Title: cDNA, FLJ93545, highly similar to Homo sapiens 5-aminoimidazole-4-carboxamide ribonucleotide formyltransferase/IMP cyclohydrolase (ATIC), mRNA (B2R7P8) in Homo sapiens

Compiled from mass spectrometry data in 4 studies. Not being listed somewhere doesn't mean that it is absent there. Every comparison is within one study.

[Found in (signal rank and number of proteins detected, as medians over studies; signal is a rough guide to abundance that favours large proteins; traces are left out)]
• coronary artery smooth muscle cells	rank 430 of 3600 (2 studies, 410 to 450)
• hTERT-BJ-5ta fibroblasts	rank 690 of 2300 (1 study)
• liver microtissues	rank 680 of 1300 (1 study)